**Heart metabolites in old C57BL/6 mice given SS-31 plus NMN versus untreated old mice**

Mice aged 26 months were treated for 8 weeks with two agents together. SS-31 (elamipretide), a peptide that binds cardiolipin in the inner mitochondrial membrane, was given by a subdermal osmotic pump at 3 mg/kg/day. Nicotinamide mononucleotide (NMN), an NAD+ precursor, was given in drinking water at 300 mg/kg/day. Their hearts were compared with those of untreated mice of the same age.

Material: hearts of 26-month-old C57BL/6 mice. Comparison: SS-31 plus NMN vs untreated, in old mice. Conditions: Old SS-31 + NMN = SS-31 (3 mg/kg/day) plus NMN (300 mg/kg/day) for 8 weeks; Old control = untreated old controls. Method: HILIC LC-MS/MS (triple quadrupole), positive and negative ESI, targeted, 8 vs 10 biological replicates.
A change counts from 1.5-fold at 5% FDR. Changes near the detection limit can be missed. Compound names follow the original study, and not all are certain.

Of 184 compounds tested, 1 was higher and none lower in “Old SS-31 + NMN” than in “Old control”.

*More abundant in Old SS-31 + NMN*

| molecule | factor | same direction in |
| --- | --- | --- |
| 1-Methylnicotinamide | 2.5× | 8/8 |

1-Methylnicotinamide, the methylated breakdown product of nicotinamide, is higher with the combined treatment. Hearts given NMN alone show a similar rise while hearts given SS-31 alone do not, so the rise most likely comes from the NMN component.